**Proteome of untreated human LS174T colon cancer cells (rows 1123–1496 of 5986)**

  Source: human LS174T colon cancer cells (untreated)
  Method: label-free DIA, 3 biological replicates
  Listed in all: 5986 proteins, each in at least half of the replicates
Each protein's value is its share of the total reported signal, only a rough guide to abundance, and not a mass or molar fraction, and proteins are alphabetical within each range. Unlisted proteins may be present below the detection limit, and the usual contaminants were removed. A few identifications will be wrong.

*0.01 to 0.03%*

| gene | accession | protein name |
| --- | --- | --- |
| ABCE1 | P61221 | ATP-binding cassette sub-family E member 1 |
| ABCF1 | Q8NE71 | ATP-binding cassette sub-family F member 1 |
| ABHD11 | Q8NFV4 | sn-1-specific diacylglycerol lipase ABHD11 |
| ACADSB | P45954 | Short/branched chain specific acyl-CoA dehydrogenase, mitochondrial |
| ACY1 | Q03154 | Aminoacylase-1 |
| ADI1 | Q9BV57 | Acireductone dioxygenase |
| AFG3L2 | Q9Y4W6 | Mitochondrial inner membrane m-AAA protease component AFG3L2 |
| AK3 | Q9UIJ7 | GTP:AMP phosphotransferase AK3, mitochondrial |
| AKR1B1 | P15121 | Aldo-keto reductase family 1 member B1 |
| AKR7A2 | O43488 | Aflatoxin B1 aldehyde reductase member 2 |
| ALDH16A1 | Q8IZ83 | Aldehyde dehydrogenase family 16 member A1 |
| ALDH1A2/ALDH1A1/ALDH2/… | O94788 | Retinal dehydrogenase 2 |
| ALDH4A1 | P30038 | Delta-1-pyrroline-5-carboxylate dehydrogenase, mitochondrial |
| ALG5 | Q9Y673 | Dolichyl-phosphate beta-glucosyltransferase |
| ANXA6 | P08133 | Annexin A6 |
| AP1M2 | Q9Y6Q5 | AP-1 complex subunit mu-2 |
| AP2S1 | P53680 | AP-2 complex subunit sigma |
| AP3B1 | O00203 | AP-3 complex subunit beta-1 |
| APMAP | Q9HDC9 | Adipocyte plasma membrane-associated protein |
| ARF6 | P62330 | ADP-ribosylation factor 6 |
| ARMT1 | Q9H993 | Damage-control phosphatase ARMT1 |
| ARPC1B | O15143 | Actin-related protein 2/3 complex subunit 1B |
| ARPC2 | O15144 | Actin-related protein 2/3 complex subunit 2 |
| ARPC5 | O15511 | Actin-related protein 2/3 complex subunit 5 |
| ARPC5L | Q9BPX5 | Actin-related protein 2/3 complex subunit 5-like protein |
| ARRB1 | P49407 | Beta-arrestin-1 |
| ASAH1 | Q13510 | Acid ceramidase |
| ASPH | Q12797 | Aspartyl/asparaginyl beta-hydroxylase |
| ATAD3A | Q9NVI7 | ATPase family AAA domain-containing protein 3A |
| ATP6V0D1 | P61421 | V-type proton ATPase subunit d 1 |
| ATXN2L | Q8WWM7 | Ataxin-2-like protein |
| AVIL/VIL1 | O75366 | Advillin |
| BANF1 | O75531 | Barrier-to-autointegration factor |
| BDH1 | Q02338 | D-beta-hydroxybutyrate dehydrogenase, mitochondrial |
| BZW1 | Q7L1Q6 | eIF5-mimic protein 2 |
| CARS1 | P49589 | Cysteine--tRNA ligase, cytoplasmic |
| CBX1 | P83916 | Chromobox protein homolog 1 |
| CBX5 | P45973 | Chromobox protein homolog 5 |
| CCDC12 | Q8WUD4 | Coiled-coil domain-containing protein 12 |
| CCDC124 | Q96CT7 | Coiled-coil domain-containing protein 124 |
| CCDC6 | Q16204 | Coiled-coil domain-containing protein 6 |
| CDC5L | Q99459 | Cell division cycle 5-like protein |
| CDC73 | Q6P1J9 | Parafibromin |
| CDV3 | Q9UKY7 | Protein CDV3 homolog |
| CELF1 | Q92879 | CUGBP Elav-like family member 1 |
| CEP85 | Q6P2H3 | Centrosomal protein of 85 kDa |
| CFAP20 | Q9Y6A4 | Cilia- and flagella-associated protein 20 |
| CHCHD7 | Q9BUK0 | Coiled-coil-helix-coiled-coil-helix domain-containing protein 7 |
| CHID1 | Q9BWS9 | Chitinase domain-containing protein 1 |
| CHMP1B | Q7LBR1 | Charged multivesicular body protein 1b |
| CIAPIN1 | Q6FI81 | Anamorsin |
| CIRBP | Q14011 | Cold-inducible RNA-binding protein |
| CKAP5 | Q14008 | Cytoskeleton-associated protein 5 |
| CLDN7 | O95471 | Claudin-7 |
| CLINT1 | Q14677 | Clathrin interactor 1 |
| CLIP1 | P30622 | CAP-Gly domain-containing linker protein 1 |
| CLPTM1 | O96005 | Putative lipid scramblase CLPTM1 |
| CLUH | O75153 | Clustered mitochondria protein homolog |
| CNPY2 | Q9Y2B0 | Protein canopy homolog 2 |
| COPE | O14579 | Coatomer subunit epsilon |
| COPS2 | P61201 | COP9 signalosome complex subunit 2 |
| COPZ1 | P61923 | Coatomer subunit zeta-1 |
| COQ8A | Q8NI60 | Atypical kinase COQ8A, mitochondrial |
| CORO1A | P31146 | Coronin-1A |
| CORO1B | Q9BR76 | Coronin-1B |
| COTL1 | Q14019 | Coactosin-like protein |
| CPOX | P36551 | Oxygen-dependent coproporphyrinogen-III oxidase, mitochondrial |
| CPSF3 | Q9UKF6 | Cleavage and polyadenylation specificity factor subunit 3 |
| CPSF4 | O95639 | Cleavage and polyadenylation specificity factor subunit 4 |
| CPSF7 | Q8N684 | Cleavage and polyadenylation specificity factor subunit 7 |
| CSDE1 | O75534 | Cold shock domain-containing protein E1 |
| CSNK1A1 | P48729 | Casein kinase I isoform alpha |
| CSTF3 | Q12996 | Cleavage stimulation factor subunit 3 |
| Ctbp1 | O88712 | C-terminal-binding protein 1 |
| CUL3 | Q13618 | Cullin-3 |
| CYP2S1 | Q96SQ9 | Cytochrome P450 2S1 |
| DARS2 | Q6PI48 | Aspartate--tRNA ligase, mitochondrial |
| DCK | P27707 | Deoxycytidine kinase |
| DCUN1D1 | Q96GG9 | DCN1-like protein 1 |
| DCXR | Q7Z4W1 | L-xylulose reductase |
| DDX23 | Q9BUQ8 | Probable ATP-dependent RNA helicase DDX23 |
| DHFR | P00374 | Dihydrofolate reductase |
| DKC1 | O60832 | H/ACA ribonucleoprotein complex subunit DKC1 |
| DNAJC11 | Q9NVH1 | DnaJ homolog subfamily C member 11 |
| DNAJC9 | Q8WXX5 | DnaJ homolog subfamily C member 9 |
| DNASE2 | O00115 | Deoxyribonuclease-2-alpha |
| DNM1L | O00429 | Dynamin-1-like protein |
| DNM2 | P50570 | Dynamin-2 |
| DPP3 | Q9NY33 | Dipeptidyl peptidase 3 |
| DTD1 | Q8TEA8 | D-aminoacyl-tRNA deacylase 1 |
| DYNC1I2 | Q13409 | Cytoplasmic dynein 1 intermediate chain 2 |
| ECHDC1 | Q9NTX5 | Ethylmalonyl-CoA decarboxylase |
| EEF1E1 | O43324 | Eukaryotic translation elongation factor 1 epsilon-1 |
| EFHD2 | Q96C19 | EF-hand domain-containing protein D2 |
| EHD1 | Q9H4M9 | EH domain-containing protein 1 |
| EIF5B | O60841 | Eukaryotic translation initiation factor 5B |
| ELOB | Q15370 | Elongin-B |
| EMC6 | Q9BV81 | ER membrane protein complex subunit 6 |
| EML4 | Q9HC35 | Echinoderm microtubule-associated protein-like 4 |
| ENAH | Q8N8S7 | Protein enabled homolog |
| ENDOD1 | O94919 | Endonuclease domain-containing 1 protein |
| EPHB3 | P54753 | Ephrin type-B receptor 3 |
| EPS8L2 | Q9H6S3 | Epidermal growth factor receptor kinase substrate 8-like protein 2 |
| ERLIN1 | O75477 | Erlin-1 |
| ERLIN2 | O94905 | Erlin-2 |
| EXOSC10 | Q01780 | Exosome complex component 10 |
| EXOSC3 | Q9NQT5 | Exosome complex component RRP40 |
| FABP6 | P51161 | Gastrotropin |
| FAM98B | Q52LJ0 | Protein FAM98B |
| FAU | P62861 | Ubiquitin-like FUBI-ribosomal protein eS30 fusion protein |
| FDXR | P22570 | NADPH:adrenodoxin oxidoreductase, mitochondrial |
| FKBP2 | P26885 | Peptidyl-prolyl cis-trans isomerase FKBP2 |
| FKBP3 | Q00688 | Peptidyl-prolyl cis-trans isomerase FKBP3 |
| FKBP8 | Q14318 | Peptidyl-prolyl cis-trans isomerase FKBP8 |
| FLII | Q13045 | Protein flightless-1 homolog |
| FLOT1 | O75955 | Flotillin-1 |
| FLOT2 | Q14254 | Flotillin-2 |
| FRG1 | Q14331 | Protein FRG1 |
| FTSJ3 | Q8IY81 | pre-rRNA 2'-O-ribose RNA methyltransferase FTSJ3 |
| FUBP1 | Q96AE4 | Far upstream element-binding protein 1 |
| G3BP2 | Q9UN86 | Ras GTPase-activating protein-binding protein 2 |
| GATAD1 | Q8WUU5 | GATA zinc finger domain-containing protein 1 |
| GBA1 | P04062 | Lysosomal acid glucosylceramidase |
| GCLC | P48506 | Glutamate--cysteine ligase catalytic subunit |
| GCN1 | Q92616 | Stalled ribosome sensor GCN1 |
| GDF15 | Q99988 | Growth/differentiation factor 15 |
| GLA | P06280 | Alpha-galactosidase A |
| GLO1 | Q04760 | Lactoylglutathione lyase |
| GLUL | P15104 | Glutamine synthetase |
| GNB1 | P62873 | Guanine nucleotide-binding protein G(I)/G(S)/G(T) subunit beta-1 |
| GNPDA1 | P46926 | Glucosamine-6-phosphate deaminase 1 |
| GPA33 | Q99795 | Cell surface A33 antigen |
| GPRC5A | Q8NFJ5 | Retinoic acid-induced protein 3 |
| GRWD1 | Q9BQ67 | Glutamate-rich WD repeat-containing protein 1 |
| GSDMD | P57764 | Gasdermin-D |
| GSTT1 | P30711 | Glutathione S-transferase theta-1 |
| HARS1 | P12081 | Histidine--tRNA ligase, cytoplasmic |
| HCCS | P53701 | Holocytochrome c-type synthase |
| HDAC2 | Q92769 | Histone deacetylase 2 |
| HIBADH | P31937 | 3-hydroxyisobutyrate dehydrogenase, mitochondrial |
| HINT2 | Q9BX68 | Adenosine 5'-monophosphoramidase HINT2 |
| HLA-A | P04439 | HLA class I histocompatibility antigen, A alpha chain |
| HLA-B/HLA-H/HLA-A/… | P01889 | HLA class I histocompatibility antigen, B alpha chain |
| HMOX2 | P30519 | Heme oxygenase 2 |
| HPRT1 | P00492 | Hypoxanthine-guanine phosphoribosyltransferase |
| HSPBP1 | Q9NZL4 | Hsp70-binding protein 1 |
| HTATSF1 | O43719 | 17S U2 SnRNP complex component HTATSF1 |
| IGBP1 | P78318 | Immunoglobulin-binding protein 1 |
| IGF2BP3 | O00425 | Insulin-like growth factor 2 mRNA-binding protein 3 |
| ILVBL | A1L0T0 | 2-hydroxyacyl-CoA lyase 2 |
| IPO4 | Q8TEX9 | Importin-4 |
| IPO7 | O95373 | Importin-7 |
| IPO9 | Q96P70 | Importin-9 |
| ISOC1 | Q96CN7 | Isochorismatase domain-containing protein 1 |
| ITGB4 | P16144 | Integrin beta-4 |
| ITPA | Q9BY32 | Inosine triphosphate pyrophosphatase |
| JAGN1 | Q8N5M9 | Protein jagunal homolog 1 |
| KEAP1 | Q14145 | Kelch-like ECH-associated protein 1 |
| KHSRP | Q92945 | Far upstream element-binding protein 2 |
| KPNA3 | O00505 | Importin subunit alpha-4 |
| KPNA4 | O00629 | Importin subunit alpha-3 |
| KTN1 | Q86UP2 | Kinectin |
| LAMTOR2 | Q9Y2Q5 | Ragulator complex protein LAMTOR2 |
| LARP1 | Q6PKG0 | La-related protein 1 |
| LGALS3 | P17931 | Galectin-3 |
| LSR | Q86X29 | Lipolysis-stimulated lipoprotein receptor |
| LSS | P48449 | Lanosterol synthase |
| LUC7L3 | O95232 | Luc7-like protein 3 |
| MAP2K6 | P52564 | Dual specificity mitogen-activated protein kinase kinase 6 |
| MBOAT7 | Q96N66 | Membrane-bound acylglycerophosphatidylinositol O-acyltransferase MBOAT7 |
| MCCC2 | Q9HCC0 | Methylcrotonoyl-CoA carboxylase beta chain, mitochondrial |
| MCTS1 | Q9ULC4 | Malignant T-cell-amplified sequence 1 |
| ME1 | P48163 | NADP-dependent malic enzyme |
| MESD | Q14696 | LRP chaperone MESD |
| METAP2 | P50579 | Methionine aminopeptidase 2 |
| MISP | Q8IVT2 | Mitotic interactor and substrate of PLK1 |
| MMUT | P22033 | Methylmalonyl-CoA mutase, mitochondrial |
| MPG | P29372 | DNA-3-methyladenine glycosylase |
| MRPL11 | Q9Y3B7 | Large ribosomal subunit protein uL11m |
| MRPL2 | Q5T653 | Large ribosomal subunit protein uL2m |
| MRPL22 | Q9NWU5 | Large ribosomal subunit protein uL22m |
| MRPL37 | Q9BZE1 | Large ribosomal subunit protein mL37 |
| MRPL39 | Q9NYK5 | Large ribosomal subunit protein mL39 |
| MRPL58 | Q14197 | Large ribosomal subunit protein mL62 |
| MRPS10 | P82664 | Small ribosomal subunit protein uS10m |
| MRPS15 | P82914 | Small ribosomal subunit protein uS15m |
| MRPS16 | Q9Y3D3 | Small ribosomal subunit protein bS16m |
| MRPS18B | Q9Y676 | Small ribosomal subunit protein mS40 |
| MRPS22 | P82650 | Small ribosomal subunit protein mS22 |
| MRPS28 | Q9Y2Q9 | Small ribosomal subunit protein bS1m |
| MRPS35 | P82673 | Small ribosomal subunit protein mS35 |
| MRRF | Q96E11 | Ribosome-recycling factor, mitochondrial |
| MSH2 | P43246 | DNA mismatch repair protein Msh2 |
| MSH6 | P52701 | DNA mismatch repair protein Msh6 |
| MTHFD1L | Q6UB35 | Monofunctional C1-tetrahydrofolate synthase, mitochondrial |
| MTHFD2 | P13995 | Bifunctional methylenetetrahydrofolate dehydrogenase/cyclohydrolase, mitochondrial |
| MTX1 | Q13505 | Metaxin-1 |
| MUC13 | Q9H3R2 | Mucin-13 |
| MUC5AC | P98088 | Mucin-5AC |
| MYG1 | Q9HB07 | MYG1 exonuclease |
| MYO1C | O00159 | Unconventional myosin-Ic |
| NACC1 | Q96RE7 | Nucleus accumbens-associated protein 1 |
| NANS | Q9NR45 | N-acetylneuraminate-9-phosphate synthase |
| NAXE | Q8NCW5 | NAD(P)H-hydrate epimerase |
| NCAPD2 | Q15021 | Condensin complex subunit 1 |
| NCBP1 | Q09161 | Nuclear cap-binding protein subunit 1 |
| NCBP2 | P52298 | Nuclear cap-binding protein subunit 2 |
| NCEH1 | Q6PIU2 | Neutral cholesterol ester hydrolase 1 |
| NDUFB5 | O43674 | NADH dehydrogenase [ubiquinone] 1 beta subcomplex subunit 5, mitochondrial |
| NOL6 | Q9H6R4 | Nucleolar protein 6 |
| NPM3 | O75607 | Nucleoplasmin-3 |
| NUDCD2 | Q8WVJ2 | NudC domain-containing protein 2 |
| NUP155 | O75694 | Nuclear pore complex protein Nup155 |
| NUP188 | Q5SRE5 | Nucleoporin NUP188 |
| NUP205 | Q92621 | Nuclear pore complex protein Nup205 |
| NUP50 | Q9UKX7 | Nuclear pore complex protein Nup50 |
| OBSL1 | O75147 | Obscurin-like protein 1 |
| OPA1 | O60313 | Dynamin-like GTPase OPA1, mitochondrial |
| OSBPL5 | Q9H0X9 | Oxysterol-binding protein-related protein 5 |
| OTUB1 | Q96FW1 | Ubiquitin thioesterase OTUB1 |
| OXCT1 | P55809 | Succinyl-CoA:3-ketoacid coenzyme A transferase 1, mitochondrial |
| OXSR1 | O95747 | Serine/threonine-protein kinase OSR1 |
| PAPSS1 | O43252 | Bifunctional 3'-phosphoadenosine 5'-phosphosulfate synthase 1 |
| PBK | Q96KB5 | Lymphokine-activated killer T-cell-originated protein kinase |
| PCMT1 | P22061 | Protein-L-isoaspartate(D-aspartate) O-methyltransferase |
| PCYT2 | Q99447 | Ethanolamine-phosphate cytidylyltransferase |
| PDCD4 | Q53EL6 | Programmed cell death protein 4 |
| PES1 | O00541 | Pescadillo homolog |
| PGRMC2 | O15173 | Membrane-associated progesterone receptor component 2 |
| PICALM | Q13492 | Phosphatidylinositol-binding clathrin assembly protein |
| PIN4 | Q9Y237 | Peptidyl-prolyl cis-trans isomerase NIMA-interacting 4 |
| PITPNB | P48739 | Phosphatidylinositol transfer protein beta isoform |
| PKP3 | Q9Y446 | Plakophilin-3 |
| PLPBP | O94903 | Pyridoxal phosphate homeostasis protein |
| PLPP2 | O43688 | Phospholipid phosphatase 2 |
| PLS1 | Q14651 | Plastin-1 |
| PMPCA | Q10713 | Mitochondrial-processing peptidase subunit alpha |
| PMPCB | O75439 | Mitochondrial-processing peptidase subunit beta |
| PNN | Q9H307 | Pinin |
| PODXL | O00592 | Podocalyxin |
| PPCS | Q9HAB8 | Phosphopantothenate--cysteine ligase |
| PPIF | P30405 | Peptidyl-prolyl cis-trans isomerase F, mitochondrial |
| PPIG | Q13427 | Peptidyl-prolyl cis-trans isomerase G |
| PPME1 | Q9Y570 | Protein phosphatase methylesterase 1 |
| PPP1CA | P62136 | Serine/threonine-protein phosphatase PP1-alpha catalytic subunit |
| PPP1CB | P62140 | Serine/threonine-protein phosphatase PP1-beta catalytic subunit |
| PPP1R21 | Q6ZMI0 | Protein phosphatase 1 regulatory subunit 21 |
| PPP1R7 | Q15435 | Protein phosphatase 1 regulatory subunit 7 |
| PPP3CA | Q08209 | Protein phosphatase 3 catalytic subunit alpha |
| PPT1 | P50897 | Palmitoyl-protein thioesterase 1 |
| PRKAR2A | P13861 | cAMP-dependent protein kinase type II-alpha regulatory subunit |
| PRPF38A | Q8NAV1 | Pre-mRNA-splicing factor 38A |
| PRPF6 | O94906 | Pre-mRNA-processing factor 6 |
| PRXL2A | Q9BRX8 | Peroxiredoxin-like 2A |
| PSMD4 | P55036 | 26S proteasome non-ATPase regulatory subunit 4 |
| PSMG1 | O95456 | Proteasome assembly chaperone 1 |
| PSMG2 | Q969U7 | Proteasome assembly chaperone 2 |
| PSPH | P78330 | Phosphoserine phosphatase |
| PTCD3 | Q96EY7 | Small ribosomal subunit protein mS39 |
| PTGES2 | Q9H7Z7 | Prostaglandin E synthase 2 |
| PTTG1IP | P53801 | Pituitary tumor-transforming gene 1 protein-interacting protein |
| PWP2 | Q15269 | Periodic tryptophan protein 2 homolog |
| PYGB | P11216 | Glycogen phosphorylase, brain form |
| QKI | Q96PU8 | KH domain-containing RNA-binding protein QKI |
| QPRT | Q15274 | Nicotinate-nucleotide pyrophosphorylase [carboxylating] |
| RAB18 | Q9NP72 | Ras-related protein Rab-18 |
| RAB1B | Q9H0U4 | Ras-related protein Rab-1B |
| RAE1 | P78406 | mRNA export factor RAE1 |
| RANBP3 | Q9H6Z4 | Ran-binding protein 3 |
| RCC1L | Q96I51 | RCC1-like G exchanging factor-like protein |
| RECQL5 | O94762 | ATP-dependent DNA helicase Q5 |
| RFC2 | P35250 | Replication factor C subunit 2 |
| RFC5 | P40937 | Replication factor C subunit 5 |
| RHOG | P84095 | Rho-related GTP-binding protein RhoG |
| RPAP1 | Q9BWH6 | RNA polymerase II-associated protein 1 |
| RPL23A | P62750 | Large ribosomal subunit protein uL23 |
| RPP25L | Q8N5L8 | Ribonuclease P protein subunit p25-like protein |
| RRBP1 | Q9P2E9 | Ribosome-binding protein 1 |
| RRP12 | Q5JTH9 | RRP12-like protein |
| RRP1B | Q14684 | Ribosomal RNA processing protein 1 homolog B |
| RRS1 | Q15050 | Ribosome biogenesis regulatory protein homolog |
| RSU1 | Q15404 | Ras suppressor protein 1 |
| RUFY1 | Q96T51 | RUN and FYVE domain-containing protein 1 |
| SAMM50 | Q9Y512 | Sorting and assembly machinery component 50 homolog |
| SART1 | O43290 | U4/U6.U5 tri-snRNP-associated protein 1 |
| SDC1 | P18827 | Syndecan-1 |
| SDHB | P21912 | Succinate dehydrogenase [ubiquinone] iron-sulfur subunit, mitochondrial |
| SEC11A | P67812 | Signal peptidase complex catalytic subunit SEC11A |
| SEC13 | P55735 | Protein SEC13 homolog |
| SEPTIN10 | Q9P0V9 | Septin-10 |
| SERPINB5 | P36952 | Serpin B5 |
| SF1 | Q15637 | Splicing factor 1 |
| SF3A3 | Q12874 | Splicing factor 3A subunit 3 |
| SF3B6 | Q9Y3B4 | Splicing factor 3B subunit 6 |
| SH3BGRL | O75368 | Adapter SH3BGRL |
| SLC1A5 | Q15758 | Neutral amino acid transporter B(0) |
| SLC25A22 | Q9H936 | Mitochondrial glutamate carrier 1 |
| SLC31A1 | O15431 | High affinity copper uptake protein 1 |
| SLC38A2 | Q96QD8 | Sodium-coupled neutral amino acid symporter 2 |
| SLIRP | Q9GZT3 | SRA stem-loop-interacting RNA-binding protein, mitochondrial |
| SLK | Q9H2G2 | STE20-like serine/threonine-protein kinase |
| SMARCC1 | Q92922 | SWI/SNF complex subunit SMARCC1 |
| SMC1A | Q14683 | Structural maintenance of chromosomes protein 1A |
| SMC3 | Q9UQE7 | Structural maintenance of chromosomes protein 3 |
| SMS | P52788 | Spermine synthase |
| SMU1 | Q2TAY7 | WD40 repeat-containing protein SMU1 |
| SNRNP40 | Q96DI7 | U5 small nuclear ribonucleoprotein 40 kDa protein |
| SNRPB2 | P08579 | U2 small nuclear ribonucleoprotein B'' |
| SNRPC | P09234 | U1 small nuclear ribonucleoprotein C |
| SNW1 | Q13573 | SNW domain-containing protein 1 |
| SREK1 | Q8WXA9 | Splicing regulatory glutamine/lysine-rich protein 1 |
| SRP68 | Q9UHB9 | Signal recognition particle subunit SRP68 |
| SRPK1 | Q96SB4 | SRSF protein kinase 1 |
| SRPRA | P08240 | Signal recognition particle receptor subunit alpha |
| SRSF4 | Q08170 | Serine/arginine-rich splicing factor 4 |
| SRSF6 | Q13247 | Serine/arginine-rich splicing factor 6 |
| SSBP1 | Q04837 | Single-stranded DNA-binding protein, mitochondrial |
| STAU1 | O95793 | Double-stranded RNA-binding protein Staufen homolog 1 |
| STRN | O43815 | Striatin |
| STX17 | P56962 | Syntaxin-17 |
| STXBP2 | Q15833 | Syntaxin-binding protein 2 |
| SYMPK | Q92797 | Symplekin |
| SYPL1 | Q16563 | Synaptophysin-like protein 1 |
| TAGLN | Q01995 | Transgelin |
| TASOR2 | Q5VWN6 | Protein TASOR 2 |
| TBCB | Q99426 | Tubulin-folding cofactor B |
| TBL2 | Q9Y4P3 | Transducin beta-like protein 2 |
| TCERG1 | O14776 | Transcription elongation regulator 1 |
| THOC1 | Q96FV9 | THO complex subunit 1 |
| THRAP3 | Q9Y2W1 | Thyroid hormone receptor-associated protein 3 |
| TIMM23 | O14925 | Mitochondrial import inner membrane translocase subunit Tim23 |
| TIMM50 | Q3ZCQ8 | Mitochondrial import inner membrane translocase subunit TIM50 |
| TM9SF2 | Q99805 | Transmembrane 9 superfamily member 2 |
| TMCO1 | Q9UM00 | Calcium load-activated calcium channel |
| TMED5 | Q9Y3A6 | Transmembrane emp24 domain-containing protein 5 |
| TMEM160 | Q9NX00 | Transmembrane protein 160 |
| TMEM214 | Q6NUQ4 | Transmembrane protein 214 |
| TMEM238 | C9JI98 | Transmembrane protein 238 |
| TMEM97 | Q5BJF2 | Sigma intracellular receptor 2 |
| TMSB4X | P62328 | Thymosin beta-4 |
| TMX1 | Q9H3N1 | Thioredoxin-related transmembrane protein 1 |
| TNPO1 | Q92973 | Transportin-1 |
| TOMM20 | Q15388 | Mitochondrial import receptor subunit TOM20 homolog |
| TOMM22 | Q9NS69 | Mitochondrial import receptor subunit TOM22 homolog |
| TOP2B | Q02880 | DNA topoisomerase 2-beta |
| TPD52L2 | O43399 | Tumor protein D54 |
| TPM1 | P09493 | Tropomyosin alpha-1 chain |
| TPP1 | O14773 | Tripeptidyl-peptidase 1 |
| TRIM2 | Q9C040 | Tripartite motif-containing protein 2 |
| TRIM25 | Q14258 | E3 ubiquitin/ISG15 ligase TRIM25 |
| TSPO | P30536 | Translocator protein |
| TWF1 | Q12792 | Twinfilin-1 |
| TWF2 | Q6IBS0 | Twinfilin-2 |
| TXNL1 | O43396 | Thioredoxin-like protein 1 |
| TYMS | P04818 | Thymidylate synthase |
| UBAC2 | Q8NBM4 | Ubiquitin-associated domain-containing protein 2 |
| UBAP2L | Q14157 | Ubiquitin-associated protein 2-like |
| UBR4 | Q5T4S7 | E3 ubiquitin-protein ligase UBR4 |
| UCHL5 | Q9Y5K5 | Ubiquitin carboxyl-terminal hydrolase isozyme L5 |
| UGGT1 | Q9NYU2 | UDP-glucose:glycoprotein glucosyltransferase 1 |
| UNC45A | Q9H3U1 | Protein unc-45 homolog A |
| UPF1 | Q92900 | Regulator of nonsense transcripts 1 |
| UQCRQ | O14949 | Cytochrome b-c1 complex subunit 8 |
| USO1 | O60763 | General vesicular transport factor p115 |
| UTP18 | Q9Y5J1 | U3 small nucleolar RNA-associated protein 18 homolog |
| VAPB | O95292 | Vesicle-associated membrane protein-associated protein B/C |
| VASP | P50552 | Vasodilator-stimulated phosphoprotein |
| VMP1 | Q96GC9 | Vacuole membrane protein 1 |
| VPS18 | Q9P253 | Vacuolar protein sorting-associated protein 18 homolog |
| WBP11 | Q9Y2W2 | WW domain-binding protein 11 |
| WNK1 | Q9H4A3 | Serine/threonine-protein kinase WNK1 |
| XPO4 | Q9C0E2 | Exportin-4 |
| YTHDF2 | Q9Y5A9 | YTH domain-containing family protein 2 |
| ZNF706 | Q9Y5V0 | Zinc finger protein 706 |